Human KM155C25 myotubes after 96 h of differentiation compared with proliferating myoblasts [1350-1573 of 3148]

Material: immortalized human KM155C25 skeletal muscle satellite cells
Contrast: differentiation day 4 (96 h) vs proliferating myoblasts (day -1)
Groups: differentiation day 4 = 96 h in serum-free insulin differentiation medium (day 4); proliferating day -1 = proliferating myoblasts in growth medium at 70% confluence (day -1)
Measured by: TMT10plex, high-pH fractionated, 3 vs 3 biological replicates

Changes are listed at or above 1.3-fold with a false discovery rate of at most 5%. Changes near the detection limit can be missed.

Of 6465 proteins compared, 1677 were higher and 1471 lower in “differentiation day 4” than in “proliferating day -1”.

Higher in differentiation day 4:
GSDME (Gasdermin-E): 1.6-fold, 3/3 agree
FAR1 (Fatty acyl-CoA reductase 1): 1.6-fold, 3/3 agree
MTX2 (Metaxin-2): 1.6-fold, 3/3 agree
PLIN3 (Perilipin-3): 1.6-fold, 3/3 agree
DNAJB11 (DnaJ homolog subfamily B member 11): 1.6-fold, 3/3 agree
THNSL1 (Threonine synthase-like 1): 1.6-fold, 3/3 agree
WASF1 (Actin-binding protein WASF1): 1.6-fold, 3/3 agree
SEMA3C (Semaphorin-3C): 1.6-fold, 3/3 agree
AHNAK2 (Protein AHNAK2): 1.6-fold, 3/3 agree
ACAD9 (Complex I assembly factor ACAD9, mitochondrial): 1.6-fold, 3/3 agree
WWTR1 (WW domain-containing transcription regulator protein 1): 1.6-fold, 3/3 agree
BIN3 (Bridging integrator 3): 1.6-fold, 3/3 agree
LRRC47 (Leucine-rich repeat-containing protein 47): 1.6-fold, 3/3 agree
TAPBPL (Tapasin-related protein): 1.6-fold, 3/3 agree
DNASE1L1 (Deoxyribonuclease-1-like 1): 1.6-fold, 3/3 agree
EIF4A2 (Eukaryotic initiation factor 4A-II): 1.6-fold, 3/3 agree
OSBP (Oxysterol-binding protein 1): 1.6-fold, 3/3 agree
METAP2 (Methionine aminopeptidase 2): 1.6-fold, 3/3 agree
PGD (6-phosphogluconate dehydrogenase, decarboxylating): 1.6-fold, 3/3 agree
ERAP1 (Endoplasmic reticulum aminopeptidase 1): 1.6-fold, 3/3 agree
GSTT1 (Glutathione S-transferase theta-1): 1.6-fold, 3/3 agree
SCLY (Selenocysteine lyase): 1.6-fold, 3/3 agree
QDPR (Dihydropteridine reductase): 1.6-fold, 3/3 agree
NIPSNAP2 (Protein NipSnap homolog 2): 1.6-fold, 3/3 agree
UBTD1 (Ubiquitin domain-containing protein 1): 1.6-fold, 3/3 agree
NAPRT (Nicotinate phosphoribosyltransferase): 1.6-fold, 3/3 agree
ATP5PO (ATP synthase peripheral stalk subunit OSCP, mitochondrial): 1.6-fold, 3/3 agree
FBXW9 (F-box/WD repeat-containing protein 9): 1.6-fold, 3/3 agree
RNF121 (E3 ubiquitin ligase RNF121): 1.6-fold, 3/3 agree
GSTZ1 (Maleylacetoacetate isomerase): 1.6-fold, 3/3 agree
SAMD4A (Protein Smaug homolog 1): 1.6-fold, 3/3 agree
EXOC8 (Exocyst complex component 8): 1.6-fold, 3/3 agree
PGM1 (Phosphoglucomutase-1): 1.6-fold, 3/3 agree
ACAD11 (Acyl-CoA dehydrogenase family member 11): 1.6-fold, 3/3 agree
MDP1 (Magnesium-dependent phosphatase 1): 1.6-fold, 3/3 agree
GHITM (Growth hormone-inducible transmembrane protein): 1.6-fold, 3/3 agree
YWHAG (14-3-3 protein gamma): 1.6-fold, 3/3 agree
UQCRC2 (Cytochrome b-c1 complex subunit 2, mitochondrial): 1.6-fold, 3/3 agree
AKAP9 (A-kinase anchor protein 9): 1.6-fold, 3/3 agree
DLD (Dihydrolipoyl dehydrogenase, mitochondrial): 1.6-fold, 3/3 agree
AARS1 (Alanine--tRNA ligase, cytoplasmic): 1.6-fold, 3/3 agree
NEIL2 (Endonuclease 8-like 2): 1.6-fold, 3/3 agree
SUGP2 (SURP and G-patch domain-containing protein 2): 1.6-fold, 3/3 agree
KLF5 (Krueppel-like factor 5): 1.6-fold, 3/3 agree
ACADM (Medium-chain specific acyl-CoA dehydrogenase, mitochondrial): 1.6-fold, 3/3 agree
TLN2 (Talin-2): 1.6-fold, 3/3 agree
TMEM9 (Proton-transporting V-type ATPase complex assembly regulator TMEM9): 1.6-fold, 3/3 agree
DCAF5 (DDB1- and CUL4-associated factor 5): 1.6-fold, 3/3 agree
CALR (Calreticulin): 1.6-fold, 3/3 agree
TBC1D24 (TBC1 domain family member 24): 1.6-fold, 3/3 agree
MAN2C1 (Alpha-mannosidase 2C1): 1.6-fold, 3/3 agree
SAMHD1 (Deoxynucleoside triphosphate triphosphohydrolase SAMHD1): 1.6-fold, 3/3 agree
GNG5 (Guanine nucleotide-binding protein G(I)/G(S)/G(O) subunit gamma-5): 1.6-fold, 3/3 agree
SEPTIN9 (Septin-9): 1.6-fold, 3/3 agree
SUCLA2 (Succinate--CoA ligase [ADP-forming] subunit beta, mitochondrial): 1.6-fold, 3/3 agree
PFDN6 (Prefoldin subunit 6): 1.6-fold, 3/3 agree
TMEM205 (Transmembrane protein 205): 1.6-fold, 3/3 agree
CYBRD1 (Plasma membrane ascorbate-dependent reductase CYBRD1): 1.6-fold, 3/3 agree
STON2 (Stonin-2): 1.6-fold, 3/3 agree
GGA2 (ADP-ribosylation factor-binding protein GGA2): 1.6-fold, 3/3 agree
SLC25A25 (Mitochondrial adenyl nucleotide antiporter SLC25A25): 1.6-fold, 3/3 agree
TTC9 (Tetratricopeptide repeat protein 9A): 1.6-fold, 3/3 agree
TPRG1L (Tumor protein p63-regulated gene 1-like protein): 1.6-fold, 3/3 agree
NPEPPS (Puromycin-sensitive aminopeptidase): 1.6-fold, 3/3 agree
SHFL (Shiftless antiviral inhibitor of ribosomal frameshifting protein): 1.6-fold, 3/3 agree
BORCS6 (BLOC-1-related complex subunit 6): 1.6-fold, 3/3 agree
TFCP2 (Alpha-globin transcription factor CP2): 1.6-fold, 3/3 agree
BAG3 (BAG family molecular chaperone regulator 3): 1.6-fold, 3/3 agree
KLC4 (Kinesin light chain 4): 1.6-fold, 3/3 agree
NR3C1 (Glucocorticoid receptor): 1.6-fold, 3/3 agree
NARS2 (Asparaginyl-tRNA synthetase): 1.6-fold, 3/3 agree
ECHS1 (Enoyl-CoA hydratase, mitochondrial): 1.6-fold, 3/3 agree
PTGES2 (Prostaglandin E synthase 2): 1.6-fold, 3/3 agree
CD99L2 (CD99 antigen-like protein 2): 1.6-fold, 3/3 agree
SERPINB1 (Leukocyte elastase inhibitor): 1.6-fold, 3/3 agree
RMND5A (E3 ubiquitin-protein transferase RMND5A): 1.6-fold, 3/3 agree
BAG2 (BAG family molecular chaperone regulator 2): 1.6-fold, 3/3 agree
MRPL13 (Large ribosomal subunit protein uL13m): 1.6-fold, 3/3 agree
STK3 (Serine/threonine-protein kinase 3): 1.6-fold, 3/3 agree
PDPR (Pyruvate dehydrogenase phosphatase regulatory subunit, mitochondrial): 1.6-fold, 3/3 agree
INSR (Insulin receptor): 1.6-fold, 3/3 agree
HEXA (Beta-hexosaminidase subunit alpha): 1.6-fold, 3/3 agree
GYG1 (Glycogenin-1): 1.6-fold, 3/3 agree
TIMM23 (Mitochondrial import inner membrane translocase subunit Tim23): 1.6-fold, 3/3 agree
STAT5A (Signal transducer and activator of transcription 5A): 1.6-fold, 3/3 agree
FCHSD2 (F-BAR and double SH3 domains protein 2): 1.6-fold, 3/3 agree
BCAT2 (Branched-chain-amino-acid aminotransferase, mitochondrial): 1.6-fold, 3/3 agree
PPM1B (Protein phosphatase 1B): 1.6-fold, 3/3 agree
PDXK (Pyridoxal kinase): 1.6-fold, 3/3 agree
AGAP3 (Arf-GAP with GTPase, ANK repeat and PH domain-containing protein 3): 1.6-fold, 3/3 agree
TTC13 (Tetratricopeptide repeat protein 13): 1.6-fold, 3/3 agree
COQ8B (Atypical kinase COQ8B, mitochondrial): 1.6-fold, 3/3 agree
STX18 (Syntaxin-18): 1.6-fold, 3/3 agree
WFS1 (Wolframin): 1.6-fold, 3/3 agree
DCAF8 (DDB1- and CUL4-associated factor 8): 1.6-fold, 3/3 agree
ABHD10 (Palmitoyl-protein thioesterase ABHD10, mitochondrial): 1.6-fold, 3/3 agree
RNF11 (RING finger protein 11): 1.6-fold, 3/3 agree
CAB39 (Calcium-binding protein 39): 1.6-fold, 3/3 agree
NCKIPSD (NCK-interacting protein with SH3 domain): 1.6-fold, 3/3 agree
JAM3 (Junctional adhesion molecule C): 1.6-fold, 3/3 agree
DIP2B (Disco-interacting protein 2 homolog B): 1.6-fold, 3/3 agree
KANK1 (KN motif and ankyrin repeat domain-containing protein 1): 1.6-fold, 3/3 agree
PPP6R2 (Serine/threonine-protein phosphatase 6 regulatory subunit 2): 1.6-fold, 3/3 agree
ATP6AP1 (V-type proton ATPase subunit S1): 1.6-fold, 3/3 agree
TMED4 (Transmembrane emp24 domain-containing protein 4): 1.6-fold, 3/3 agree
MCUR1 (Mitochondrial calcium uniporter regulator 1): 1.6-fold, 3/3 agree
GSTCD (Glutathione S-transferase C-terminal domain-containing protein): 1.6-fold, 3/3 agree
MYL9 (Myosin regulatory light polypeptide 9): 1.6-fold, 3/3 agree
OTUD4 (OTU domain-containing protein 4): 1.6-fold, 3/3 agree
STT3B (Dolichyl-diphosphooligosaccharide--protein glycosyltransferase subunit STT3B): 1.6-fold, 3/3 agree
HSP90B1 (Endoplasmin): 1.6-fold, 3/3 agree
SLC29A1 (Equilibrative nucleoside transporter 1): 1.6-fold, 3/3 agree

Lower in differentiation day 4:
PLXNA2 (Plexin-A2): 1.6-fold, 3/3 agree
TXNRD1 (Thioredoxin reductase 1, cytoplasmic): 1.6-fold, 3/3 agree
GPATCH11 (G patch domain-containing protein 11): 1.6-fold, 3/3 agree
RAB8B (Ras-related protein Rab-8B): 1.6-fold, 3/3 agree
ERAP2 (Endoplasmic reticulum aminopeptidase 2): 1.6-fold, 3/3 agree
FCGRT (IgG receptor FcRn large subunit p51): 1.6-fold, 3/3 agree
MAT2A (S-adenosylmethionine synthase isoform type-2): 1.6-fold, 3/3 agree
COTL1 (Coactosin-like protein): 1.6-fold, 3/3 agree
PHC2 (Polyhomeotic-like protein 2): 1.6-fold, 3/3 agree
SAP30BP (SAP30-binding protein): 1.6-fold, 3/3 agree
UHRF2 (E3 ubiquitin-protein ligase UHRF2): 1.6-fold, 3/3 agree
GMPS (GMP synthase [glutamine-hydrolyzing]): 1.6-fold, 3/3 agree
SP3 (Transcription factor Sp3): 1.6-fold, 3/3 agree
PTPN12 (Tyrosine-protein phosphatase non-receptor type 12): 1.6-fold, 3/3 agree
ANXA7 (Annexin A7): 1.6-fold, 3/3 agree
ANPEP (Aminopeptidase N): 1.6-fold, 3/3 agree
MOV10 (Helicase MOV-10): 1.6-fold, 3/3 agree
GNG11 (Guanine nucleotide-binding protein G(I)/G(S)/G(O) subunit gamma-11): 1.6-fold, 3/3 agree
SRSF9 (Serine/arginine-rich splicing factor 9): 1.6-fold, 3/3 agree
MLKL (Mixed lineage kinase domain-like protein): 1.6-fold, 3/3 agree
RASA2 (Ras GTPase-activating protein 2): 1.6-fold, 3/3 agree
FNDC3A (Fibronectin type-III domain-containing protein 3A): 1.6-fold, 3/3 agree
PPIL4 (Peptidyl-prolyl cis-trans isomerase-like 4): 1.6-fold, 3/3 agree
MORF4L1 (Mortality factor 4-like protein 1): 1.6-fold, 3/3 agree
CSNK1D (Casein kinase I isoform delta): 1.6-fold, 3/3 agree
RABGAP1L (Rab GTPase-activating protein 1-like): 1.6-fold, 3/3 agree
CTSV (Cathepsin L2): 1.6-fold, 3/3 agree
MRC2 (C-type mannose receptor 2): 1.6-fold, 3/3 agree
NEDD1 (Protein NEDD1): 1.6-fold, 3/3 agree
SEC14L2 (SEC14-like protein 2): 1.6-fold, 3/3 agree
MAP2K2 (Dual specificity mitogen-activated protein kinase kinase 2): 1.6-fold, 3/3 agree
KEAP1 (Kelch-like ECH-associated protein 1): 1.6-fold, 3/3 agree
MARVELD1 (MARVEL domain-containing protein 1): 1.6-fold, 3/3 agree
PSME3IP1 (PSME3-interacting protein): 1.6-fold, 3/3 agree
RDX (Radixin): 1.6-fold, 3/3 agree
SMAP2 (Stromal membrane-associated protein 2): 1.6-fold, 3/3 agree
PBDC1 (Protein PBDC1): 1.6-fold, 3/3 agree
GANAB (Neutral alpha-glucosidase AB): 1.6-fold, 3/3 agree
GTF2F1 (General transcription factor IIF subunit 1): 1.6-fold, 3/3 agree
GOLM1 (Golgi membrane protein 1): 1.6-fold, 3/3 agree
PAWR (PRKC apoptosis WT1 regulator protein): 1.6-fold, 3/3 agree
S100A11 (Protein S100-A11): 1.6-fold, 3/3 agree
TTC4 (Tetratricopeptide repeat protein 4): 1.6-fold, 3/3 agree
AP3D1 (AP-3 complex subunit delta-1): 1.6-fold, 3/3 agree
TRMT13 (tRNA:m(4)X modification enzyme TRM13 homolog): 1.6-fold, 3/3 agree
ASAP2 (Arf-GAP with SH3 domain, ANK repeat and PH domain-containing protein 2): 1.6-fold, 3/3 agree
JPT2 (Jupiter microtubule associated homolog 2): 1.6-fold, 3/3 agree
TXN (Thioredoxin): 1.6-fold, 3/3 agree
IKBIP (Inhibitor of nuclear factor kappa-B kinase-interacting protein): 1.6-fold, 3/3 agree
HPCAL1 (Hippocalcin-like protein 1): 1.6-fold, 3/3 agree
CSE1L (Exportin-2): 1.6-fold, 3/3 agree
ARHGAP22 (Rho GTPase-activating protein 22): 1.6-fold, 3/3 agree
CCDC12 (Coiled-coil domain-containing protein 12): 1.6-fold, 3/3 agree
SACM1L (Phosphatidylinositol-3-phosphatase SAC1): 1.6-fold, 3/3 agree
RPS8 (Small ribosomal subunit protein eS8): 1.6-fold, 3/3 agree
RFC3 (Replication factor C subunit 3): 1.6-fold, 3/3 agree
SEC62 (Translocation protein SEC62): 1.6-fold, 3/3 agree
VPS4B (Vacuolar protein sorting-associated protein 4B): 1.6-fold, 3/3 agree
CCT3 (T-complex protein 1 subunit gamma): 1.6-fold, 3/3 agree
LEO1 (RNA polymerase-associated protein LEO1): 1.6-fold, 3/3 agree
DDX39A (ATP-dependent RNA helicase DDX39A): 1.6-fold, 3/3 agree
RNF169 (E3 ubiquitin-protein ligase RNF169): 1.6-fold, 3/3 agree
HNRNPF (Heterogeneous nuclear ribonucleoprotein F): 1.6-fold, 3/3 agree
NUMB (Protein numb homolog): 1.6-fold, 3/3 agree
MINPP1 (Multiple inositol polyphosphate phosphatase 1): 1.6-fold, 3/3 agree
TBL2 (Transducin beta-like protein 2): 1.6-fold, 3/3 agree
BIRC2 (Baculoviral IAP repeat-containing protein 2): 1.6-fold, 3/3 agree
S100A2 (Protein S100-A2): 1.6-fold, 3/3 agree
GSTO1 (Glutathione S-transferase omega-1): 1.6-fold, 3/3 agree
ITGA5 (Integrin alpha-5): 1.6-fold, 3/3 agree
WBP2 (WW domain-binding protein 2): 1.6-fold, 3/3 agree
CS (Citrate synthase, mitochondrial): 1.6-fold, 3/3 agree
GPX8 (Probable glutathione peroxidase 8): 1.6-fold, 3/3 agree
TNS3 (Tensin-3): 1.6-fold, 3/3 agree
PORCN (Protein-serine O-palmitoleoyltransferase porcupine): 1.6-fold, 3/3 agree
SMARCC1 (SWI/SNF complex subunit SMARCC1): 1.6-fold, 3/3 agree
POLR2G (DNA-directed RNA polymerase II subunit RPB7): 1.5-fold, 3/3 agree
MINK1 (Misshapen-like kinase 1): 1.5-fold, 3/3 agree
CYTH3 (Cytohesin-3): 1.5-fold, 3/3 agree
KIAA1143 (Uncharacterized protein KIAA1143): 1.5-fold, 3/3 agree
CMPK1 (UMP-CMP kinase): 1.5-fold, 3/3 agree
ENO1 (Alpha-enolase): 1.5-fold, 3/3 agree
PTMS (Parathymosin): 1.5-fold, 3/3 agree
CLTC (Clathrin heavy chain 1): 1.5-fold, 3/3 agree
EML3 (Echinoderm microtubule-associated protein-like 3): 1.5-fold, 3/3 agree
MSRB3 (Methionine-R-sulfoxide reductase B3): 1.5-fold, 3/3 agree
KLHL9 (Kelch-like protein 9): 1.5-fold, 3/3 agree
COL12A1 (Collagen alpha-1(XII) chain): 1.5-fold, 3/3 agree
FBXO7 (F-box only protein 7): 1.5-fold, 3/3 agree
SELENON (Selenoprotein N): 1.5-fold, 3/3 agree
CIZ1 (Cip1-interacting zinc finger protein): 1.5-fold, 3/3 agree
KIFBP (KIF-binding protein): 1.5-fold, 3/3 agree
PACSIN2 (Protein kinase C and casein kinase substrate in neurons protein 2): 1.5-fold, 3/3 agree
NECAP2 (Adaptin ear-binding coat-associated protein 2): 1.5-fold, 3/3 agree
COPG1 (Coatomer subunit gamma-1): 1.5-fold, 3/3 agree
LMO7 (LIM domain only protein 7): 1.5-fold, 3/3 agree
KIF7 (Kinesin-like protein KIF7): 1.5-fold, 3/3 agree
PMS1 (PMS1 protein homolog 1): 1.5-fold, 3/3 agree
SLC2A1 (Solute carrier family 2, facilitated glucose transporter member 1): 1.5-fold, 3/3 agree
NUTF2 (Nuclear transport factor 2): 1.5-fold, 3/3 agree
POMK (Protein O-mannose kinase): 1.5-fold, 3/3 agree
MMTAG2 (Multiple myeloma tumor-associated protein 2): 1.5-fold, 3/3 agree
DHX36 (ATP-dependent DNA/RNA helicase DHX36): 1.5-fold, 3/3 agree
VASP (Vasodilator-stimulated phosphoprotein): 1.5-fold, 3/3 agree
PCLO (Protein piccolo): 1.5-fold, 3/3 agree
EHD1 (EH domain-containing protein 1): 1.5-fold, 3/3 agree
EEF1G (Elongation factor 1-gamma): 1.5-fold, 3/3 agree
SZRD1 (SUZ RNA-binding domain-containing): 1.5-fold, 3/3 agree
RIC8A (Chaperone Ric-8A): 1.5-fold, 3/3 agree
IFT25 (Intraflagellar transport protein 25 homolog): 1.5-fold, 3/3 agree
PHF6 (PHD finger protein 6): 1.5-fold, 3/3 agree
PDCD5 (Programmed cell death protein 5): 1.5-fold, 3/3 agree